**Proteins co-purifying with GFP-tagged Ama1 from spo13-deleted Saccharomyces cerevisiae cells arrested at meiotic metaphase I**

Spo13, the yeast counterpart of MEIKIN, is a meiosis I protein that works with the polo-like kinase Cdc5 to keep the meiotic APC/C activator Ama1 in check until the second division. Here GFP-tagged Ama1 was captured with anti-GFP nanobodies from diploid SK1 cells lacking Spo13, held at metaphase I by depleting Cdc20 and harvested 8 h into sporulation. The captures were compared with those of GFP-tagged separase (Esp1) from cells carrying Spo13, used as a negative control. The C-terminal tag prevents Ama1 from binding the APC/C, so the enriched proteins associate with Ama1 independently of the complex.

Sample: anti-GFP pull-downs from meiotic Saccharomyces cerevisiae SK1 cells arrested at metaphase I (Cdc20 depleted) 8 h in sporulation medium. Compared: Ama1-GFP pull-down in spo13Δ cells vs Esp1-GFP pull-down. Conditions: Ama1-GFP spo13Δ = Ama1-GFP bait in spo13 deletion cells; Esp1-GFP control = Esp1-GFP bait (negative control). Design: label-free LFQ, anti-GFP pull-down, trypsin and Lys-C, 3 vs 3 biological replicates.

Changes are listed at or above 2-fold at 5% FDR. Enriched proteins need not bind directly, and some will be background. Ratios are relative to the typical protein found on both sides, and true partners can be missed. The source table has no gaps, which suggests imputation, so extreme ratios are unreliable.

Of 1217 proteins compared, 15 were enriched.

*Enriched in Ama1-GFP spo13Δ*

| Gene name | Description | Fold | Same direction in |
| --- | --- | --- | --- |
| AMA1 | Meiosis-specific APC/C activator protein AMA1 | 49000-fold | 3/3 |
| HSL1 | Probable serine/threonine-protein kinase HSL1 | 510-fold | 3/3 |
| ACM1 | APC/C-CDH1 modulator 1 | 91-fold | 3/3 |
| STE23 | A-factor-processing enzyme | 63-fold | 3/3 |
| SPT21 | Protein SPT21 | 23-fold | 3/3 |
| SSP2 | Sporulation-specific protein 2 | 19-fold | 3/3 |
| CLB3 | G2/mitotic-specific cyclin-3 | 16-fold | 3/3 |
| ALK2 | Serine/threonine-protein kinase Haspin homolog ALK2 | 14-fold | 3/3 |
| SPS1 | Sporulation-specific protein 1 | 11-fold | 3/3 |
| SET1 | Histone-lysine N-methyltransferase, H3 lysine-4 specific | 9.7-fold | 3/3 |
| CLB1 | G2/mitotic-specific cyclin-1 | 9.6-fold | 3/3 |
| UBC11 | Ubiquitin-conjugating enzyme E2-18 kDa | 9-fold | 3/3 |
| YKL075C | Uncharacterized protein YKL075C | 7.8-fold | 3/3 |
| GLN1 | Glutamine synthetase | 7.7-fold | 3/3 |
| HSP42 | Heat shock protein 42 | 4.3-fold | 3/3 |

The cyclins Clb1 and Clb3 still co-purify with Ama1 without Spo13, as do Acm1 and the kinase Hsl1. The sporulation-specific proteins Ssp2 and Sps1 are also enriched. Because the control pull-down comes from cells that still have Spo13, differences in the lysate proteome between the strains may contribute to some enrichments.